# Protein abundance in human SW620 colorectal adenocarcinoma cells (1 to 281 of 7895)

SW620 is a human colorectal adenocarcinoma line established from a lymph node metastasis. It is the metastatic partner of SW480, which came from the primary tumour of the same cancer. The cells were grown without treatment.

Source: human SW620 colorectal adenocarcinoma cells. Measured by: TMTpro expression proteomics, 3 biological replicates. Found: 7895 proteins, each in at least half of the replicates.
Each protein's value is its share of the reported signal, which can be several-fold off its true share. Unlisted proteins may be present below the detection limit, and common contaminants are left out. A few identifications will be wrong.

Histone H2B type 2-E (H2BC21): 0.91%; Keratin, type I cytoskeletal 18 (KRT18): 0.83%; Histone H4 (H4C1): 0.81%; Alpha-enolase (ENO1): 0.79%; Elongation factor 1-alpha 1 (EEF1A1): 0.67%; Myosin-9 (MYH9): 0.62%; Heat shock protein HSP 90-alpha (HSP90AA1): 0.61%; Nucleolin (NCL): 0.59%; Glyceraldehyde-3-phosphate dehydrogenase (GAPDH): 0.59%; Nucleophosmin (NPM1): 0.58%; Plectin (PLEC): 0.53%; 60 kDa heat shock protein, mitochondrial (HSPD1): 0.52%; Histone H2AX (H2AX): 0.47%; Heat shock cognate 71 kDa protein (HSPA8): 0.44%; Histone H3.1 (H3C1): 0.43%; Filamin-A (FLNA): 0.4%; Histone H1.4 (H1-4): 0.4%; Elongation factor 2 (EEF2): 0.38%; Pyruvate kinase PKM (PKM): 0.35%; Keratin, type I cytoskeletal 19 (KRT19): 0.34%; Heterogeneous nuclear ribonucleoprotein U (HNRNPU): 0.32%; Prelamin-A/C (LMNA): 0.31%; Heterogeneous nuclear ribonucleoprotein M (HNRNPM): 0.31%; Heat shock protein HSP 90-beta (HSP90AB1): 0.3%.
Moesin (MSN): 0.3%; Tubulin beta chain (TUBB): 0.3%; Cofilin-1 (CFL1): 0.3%; Stress-70 protein, mitochondrial (HSPA9): 0.29%; Heterogeneous nuclear ribonucleoproteins C1/C2 (HNRNPC): 0.29%; Heterogeneous nuclear ribonucleoproteins A2/B1 (HNRNPA2B1): 0.29%; Endoplasmic reticulum chaperone BiP (HSPA5): 0.28%; Alpha-actinin-4 (ACTN4): 0.27%; L-lactate dehydrogenase B chain (LDHB): 0.27%; Endoplasmin (HSP90B1): 0.26%; Phosphoglycerate kinase 1 (PGK1): 0.26%; Cytoplasmic dynein 1 heavy chain 1 (DYNC1H1): 0.25%; Stress-induced-phosphoprotein 1 (STIP1): 0.25%; Annexin A2 (ANXA2): 0.25%; Ubiquitin-like modifier-activating enzyme 1 (UBA1): 0.25%; Small ribosomal subunit protein uS5 (RPS2): 0.24%; Eukaryotic initiation factor 4A-I (EIF4A1): 0.23%; Protein disulfide-isomerase A3 (PDIA3): 0.23%; Leucine-rich PPR motif-containing protein, mitochondrial (LRPPRC): 0.23%; 14-3-3 protein epsilon (YWHAE): 0.23%; ADP/ATP translocase 2 (SLC25A5): 0.23%; Small ribosomal subunit protein eS1 (RPS3A): 0.22%; Peptidyl-prolyl cis-trans isomerase A (PPIA): 0.22%; Tubulin alpha-1C chain (TUBA1C): 0.22%.
ATP synthase F(1) complex subunit alpha, mitochondrial (ATP5F1A): 0.22%; Clathrin heavy chain 1 (CLTC): 0.22%; X-ray repair cross-complementing protein 6 (XRCC6): 0.21%; Spectrin alpha chain, non-erythrocytic 1 (SPTAN1): 0.21%; Triosephosphate isomerase (TPI1): 0.2%; E3 SUMO-protein ligase RanBP2 (RANBP2): 0.2%; Small ribosomal subunit protein eS6 (RPS6): 0.2%; Vinculin (VCL): 0.2%; Heterogeneous nuclear ribonucleoprotein K (HNRNPK): 0.2%; Lupus La protein (SSB): 0.2%; L-lactate dehydrogenase A chain (LDHA): 0.2%; Protein disulfide-isomerase (P4HB): 0.2%; Vimentin (VIM): 0.19%; Alanine--tRNA ligase, cytoplasmic (AARS1): 0.19%; Bifunctional glutamate/proline--tRNA ligase (EPRS1): 0.19%; Profilin-1 (PFN1): 0.19%; Large ribosomal subunit protein uL4 (RPL4): 0.18%; Heterogeneous nuclear ribonucleoprotein Q (SYNCRIP): 0.18%; Ubiquitin-ribosomal protein eS31 fusion protein (RPS27A): 0.18%; Lamin-B1 (LMNB1): 0.18%; Ribosome-binding protein 1 (RRBP1): 0.18%; 10 kDa heat shock protein, mitochondrial (HSPE1): 0.17%; Proliferating cell nuclear antigen (PCNA): 0.17%; Heterogeneous nuclear ribonucleoprotein L (HNRNPL): 0.17%.
Large ribosomal subunit protein eL8 (RPL7A): 0.17%; DNA-dependent protein kinase catalytic subunit (PRKDC): 0.17%; Poly [ADP-ribose] polymerase 1 (PARP1): 0.17%; Non-POU domain-containing octamer-binding protein (NONO): 0.17%; Peptidyl-prolyl cis-trans isomerase B (PPIB): 0.17%; Talin-1 (TLN1): 0.17%; Fatty acid synthase (FASN): 0.17%; Heterogeneous nuclear ribonucleoprotein A1 (HNRNPA1): 0.17%; Fructose-bisphosphate aldolase A (ALDOA): 0.17%; Small ribosomal subunit protein uS4 (RPS9): 0.16%; Polyadenylate-binding protein 1 (PABPC1): 0.16%; Small ribosomal subunit protein uS15 (RPS13): 0.16%; Small ribosomal subunit protein uS13 (RPS18): 0.16%; High mobility group protein B1 (HMGB1): 0.16%; Protein S100-A6 (S100A6): 0.16%; Nucleoside diphosphate kinase B (NME2): 0.16%; Desmoplakin (DSP): 0.16%; Poly(rC)-binding protein 1 (PCBP1): 0.16%; Eukaryotic translation initiation factor 5A-1 (EIF5A): 0.16%; T-complex protein 1 subunit delta (CCT4): 0.15%; Ezrin (EZR): 0.15%; Elongation factor 1-gamma (EEF1G): 0.15%; Large ribosomal subunit protein uL2 (RPL8): 0.15%; T-complex protein 1 subunit epsilon (CCT5): 0.15%.
T-complex protein 1 subunit zeta (CCT6A): 0.15%; X-ray repair cross-complementing protein 5 (XRCC5): 0.15%; Spectrin beta chain, non-erythrocytic 1 (SPTBN1): 0.15%; Transcription intermediary factor 1-beta (TRIM28): 0.15%; Nucleolar RNA helicase 2 (DDX21): 0.15%; Small ribosomal subunit protein eS4, X isoform (RPS4X): 0.15%; Probable ATP-dependent RNA helicase DDX5 (DDX5): 0.15%; Heterogeneous nuclear ribonucleoprotein D0 (HNRNPD): 0.15%; T-complex protein 1 subunit theta (CCT8): 0.15%; Calnexin (CANX): 0.15%; Filamin-B (FLNB): 0.15%; Large ribosomal subunit protein eL13 (RPL13): 0.14%; Prohibitin 1 (PHB1): 0.14%; ATP-dependent RNA helicase A (DHX9): 0.14%; Small ribosomal subunit protein eS10 (RPS10): 0.14%; Rho GDP-dissociation inhibitor 1 (ARHGDIA): 0.14%; Serine hydroxymethyltransferase, mitochondrial (SHMT2): 0.14%; Bifunctional phosphoribosylaminoimidazole carboxylase/phosphoribosylaminoimidazole succinocarboxamide synthetase (PAICS): 0.14%; RNA-binding motif protein, X chromosome (RBMX): 0.14%; T-complex protein 1 subunit beta (CCT2): 0.14%; Large ribosomal subunit protein uL3 (RPL3): 0.14%; Small ribosomal subunit protein uS17 (RPS11): 0.13%; Protein disulfide-isomerase A4 (PDIA4): 0.13%; Large ribosomal subunit protein eL6 (RPL6): 0.13%.
T-complex protein 1 subunit eta (CCT7): 0.13%; Large ribosomal subunit protein uL30 (RPL7): 0.13%; Chloride intracellular channel protein 1 (CLIC1): 0.13%; Glycine--tRNA ligase (GARS1): 0.13%; Neuroblast differentiation-associated protein AHNAK (AHNAK): 0.13%; Interleukin enhancer-binding factor 3 (ILF3): 0.13%; Lysine--tRNA ligase (KARS1): 0.13%; Transketolase (TKT): 0.13%; Annexin A3 (ANXA3): 0.13%; Staphylococcal nuclease domain-containing protein 1 (SND1): 0.13%; Transcription factor A, mitochondrial (TFAM): 0.13%; Heterogeneous nuclear ribonucleoprotein R (HNRNPR): 0.13%; FACT complex subunit SPT16 (SUPT16H): 0.13%; Elongation factor Tu, mitochondrial (TUFM): 0.13%; U5 small nuclear ribonucleoprotein 200 kDa helicase (SNRNP200): 0.13%; Tyrosine--tRNA ligase, cytoplasmic (YARS1): 0.13%; 14-3-3 protein zeta/delta (YWHAZ): 0.13%; Heat shock 70 kDa protein 4 (HSPA4): 0.13%; Aspartate aminotransferase, mitochondrial (GOT2): 0.12%; Transgelin-2 (TAGLN2): 0.12%; Non-selective voltage-gated ion channel VDAC1 (VDAC1): 0.12%; C-1-tetrahydrofolate synthase, cytoplasmic (MTHFD1): 0.12%; Tropomyosin alpha-4 chain (TPM4): 0.12%; GTP-binding nuclear protein Ran (RAN): 0.12%.
Splicing factor, proline- and glutamine-rich (SFPQ): 0.12%; Pre-mRNA-processing-splicing factor 8 (PRPF8): 0.12%; Large ribosomal subunit protein uL18 (RPL5): 0.12%; Proliferation-associated protein 2G4 (PA2G4): 0.12%; Transaldolase (TALDO1): 0.12%; T-complex protein 1 subunit gamma (CCT3): 0.12%; Peroxiredoxin-1 (PRDX1): 0.12%; Superoxide dismutase [Cu-Zn] (SOD1): 0.12%; MICOS complex subunit MIC60 (IMMT): 0.12%; Malate dehydrogenase, mitochondrial (MDH2): 0.12%; Threonine--tRNA ligase 1, cytoplasmic (TARS1): 0.12%; Adenylate kinase 2, mitochondrial (AK2): 0.11%; DNA topoisomerase 1 (TOP1): 0.11%; Nucleoprotein TPR (TPR): 0.11%; Large ribosomal subunit protein uL5 (RPL11): 0.11%; Eukaryotic translation initiation factor 3 subunit A (EIF3A): 0.11%; Asparagine synthetase [glutamine-hydrolyzing] (ASNS): 0.11%; T-complex protein 1 subunit alpha (TCP1): 0.11%; Far upstream element-binding protein 1 (FUBP1): 0.11%; Large ribosomal subunit protein eL15 (RPL15): 0.11%; Glucose-6-phosphate isomerase (GPI): 0.11%; Small ribosomal subunit protein uS3 (RPS3): 0.11%; Isoleucine--tRNA ligase, cytoplasmic (IARS1): 0.11%; Small ribosomal subunit protein uS10 (RPS20): 0.11%.
Spliceosome RNA helicase DDX39B (DDX39B): 0.11%; LIM and SH3 domain protein 1 (LASP1): 0.11%; Protein RCC2 (RCC2): 0.11%; Trifunctional purine biosynthetic protein adenosine-3 (GART): 0.11%; Histone H1.2 (H1-2): 0.11%; Plastin-2 (LCP1): 0.11%; Myosin-10 (MYH10): 0.11%; Transitional endoplasmic reticulum ATPase (VCP): 0.11%; DNA replication licensing factor MCM4 (MCM4): 0.11%; Inorganic pyrophosphatase (PPA1): 0.11%; Glutathione S-transferase P (GSTP1): 0.1%; Eukaryotic translation initiation factor 4B (EIF4B): 0.1%; Far upstream element-binding protein 2 (KHSRP): 0.1%; Histone H1.5 (H1-5): 0.1%; Nuclear mitotic apparatus protein 1 (NUMA1): 0.1%; Calreticulin (CALR): 0.1%; Eukaryotic translation initiation factor 4 gamma 1 (EIF4G1): 0.1%; Villin-1 (VIL1): 0.1%; 26S proteasome non-ATPase regulatory subunit 1 (PSMD1): 0.1%; Nucleolar and coiled-body phosphoprotein 1 (NOLC1): 0.1%; Eukaryotic translation initiation factor 2 subunit 3 (EIF2S3): 0.1%; Ras GTPase-activating-like protein IQGAP1 (IQGAP1): 0.1%; Thioredoxin (TXN): 0.099%; Treacle protein (TCOF1): 0.099%.
Polypyrimidine tract-binding protein 1 (PTBP1): 0.097%; Matrin-3 (MATR3): 0.097%; Large ribosomal subunit protein eL14 (RPL14): 0.097%; Prohibitin-2 (PHB2): 0.096%; Adenosylhomocysteinase (AHCY): 0.096%; Insulin-like growth factor 2 mRNA-binding protein 1 (IGF2BP1): 0.095%; General transcription factor II-I (GTF2I): 0.095%; Small ribosomal subunit protein eS19 (RPS19): 0.095%; High mobility group protein B3 (HMGB3): 0.095%; Galectin-1 (LGALS1): 0.095%; Rab GDP dissociation inhibitor beta (GDI2): 0.094%; Coatomer subunit alpha (COPA): 0.094%; Large ribosomal subunit protein uL13 (RPL13A): 0.093%; Lamin-B2 (LMNB2): 0.093%; Peptidyl-prolyl cis-trans isomerase FKBP4 (FKBP4): 0.093%; Interleukin enhancer-binding factor 2 (ILF2): 0.093%; Bifunctional purine biosynthesis protein ATIC (ATIC): 0.093%; Small ribosomal subunit protein eS7 (RPS7): 0.092%; Malate dehydrogenase, cytoplasmic (MDH1): 0.091%; Eukaryotic initiation factor 4A-III (EIF4A3): 0.09%; Large ribosomal subunit protein eL24 (RPL24): 0.09%; Stathmin (STMN1): 0.09%; DNA replication licensing factor MCM6 (MCM6): 0.09%; Heterogeneous nuclear ribonucleoprotein A3 (HNRNPA3): 0.089%.
Heterogeneous nuclear ribonucleoprotein D-like (HNRNPDL): 0.089%; Glycogen phosphorylase, brain form (PYGB): 0.089%; Small ribosomal subunit protein RACK1 (RACK1): 0.088%; Importin-5 (IPO5): 0.088%; Phosphoserine aminotransferase (PSAT1): 0.088%; Histone H2A type 1-C (H2AC6): 0.088%; Sodium/potassium-transporting ATPase subunit alpha-1 (ATP1A1): 0.088%; Heat shock 70 kDa protein 1A (HSPA1A): 0.087%; 14-3-3 protein theta (YWHAQ): 0.087%; Solute carrier family 25 member 3 (SLC25A3): 0.086%; Ribosomal L1 domain-containing protein 1 (RSL1D1): 0.086%; Splicing factor 3B subunit 2 (SF3B2): 0.086%; Annexin A4 (ANXA4): 0.086%; Acetyl-CoA acetyltransferase, mitochondrial (ACAT1): 0.086%; Neutral alpha-glucosidase AB (GANAB): 0.085%; Alpha-actinin-1 (ACTN1): 0.085%; E3 ubiquitin-protein ligase HUWE1 (HUWE1): 0.085%; ATP synthase F(1) complex subunit beta, mitochondrial (ATP5F1B): 0.084%; Heat shock protein 75 kDa, mitochondrial (TRAP1): 0.084%; Chromodomain-helicase-DNA-binding protein 4 (CHD4): 0.084%; Plastin-3 (PLS3): 0.083%; Retinol-binding protein 1 (RBP1): 0.083%; Annexin A5 (ANXA5): 0.083%; Hypoxia up-regulated protein 1 (HYOU1): 0.083%.
Proliferation marker protein Ki-67 (MKI67): 0.083%; ATP-dependent RNA helicase DDX3X (DDX3X): 0.082%; Dihydrolipoyl dehydrogenase, mitochondrial (DLD): 0.081%; Small ribosomal subunit protein eS8 (RPS8): 0.08%; Cullin-associated NEDD8-dissociated protein 1 (CAND1): 0.08%; Myoferlin (MYOF): 0.08%; NAD(P) transhydrogenase, mitochondrial (NNT): 0.08%; Structural maintenance of chromosomes protein 3 (SMC3): 0.08%; Glutathione synthetase (GSS): 0.08%; ATP-dependent RNA helicase DDX19A (DDX19A): 0.079%; 6-phosphogluconate dehydrogenase, decarboxylating (PGD): 0.079%; Stalled ribosome sensor GCN1 (GCN1): 0.079%; 14-3-3 protein beta/alpha (YWHAB): 0.079%; Nuclear migration protein nudC (NUDC): 0.077%; Elongation factor 1-delta (EEF1D): 0.077%; 116 kDa U5 small nuclear ribonucleoprotein component (EFTUD2): 0.077%; Puromycin-sensitive aminopeptidase (NPEPPS): 0.077%; Heat shock protein 105 kDa (HSPH1): 0.077%; Splicing factor 3B subunit 3 (SF3B3): 0.075%; Heterogeneous nuclear ribonucleoprotein U-like protein 2 (HNRNPUL2): 0.075%; Multifunctional protein CAD (CAD): 0.075%; RNA-binding protein FUS (FUS): 0.075%; Eukaryotic translation initiation factor 2 subunit 2 (EIF2S2): 0.075%; Large ribosomal subunit protein uL22 (RPL17): 0.074%.
Trifunctional enzyme subunit alpha, mitochondrial (HADHA): 0.074%; Exportin-2 (CSE1L): 0.073%; Large ribosomal subunit protein eL33 (RPL35A): 0.073%; DNA topoisomerase 2-alpha (TOP2A): 0.073%; SWI/SNF-related matrix-associated actin-dependent regulator of chromatin subfamily A member 5 (SMARCA5): 0.073%; Dihydropyrimidinase-related protein 2 (DPYSL2): 0.072%; ATPase family AAA domain-containing protein 3A (ATAD3A): 0.072%; Early endosome antigen 1 (EEA1): 0.072%; Periplakin (PPL): 0.072%; Nuclear autoantigenic sperm protein (NASP): 0.072%; Structural maintenance of chromosomes protein 1A (SMC1A): 0.072%; Thioredoxin domain-containing protein 5 (TXNDC5): 0.072%; Actin, alpha cardiac muscle 1 (ACTC1): 0.072%; Calcyclin-binding protein (CACYBP): 0.072%; ATP-dependent RNA helicase DDX1 (DDX1): 0.071%; Programmed cell death 6-interacting protein (PDCD6IP): 0.071%; DNA replication licensing factor MCM7 (MCM7): 0.071%.

Core histones and the epithelial keratins KRT18 and KRT19 are among the most abundant proteins, alongside enolase, elongation factor 1-alpha and HSP90.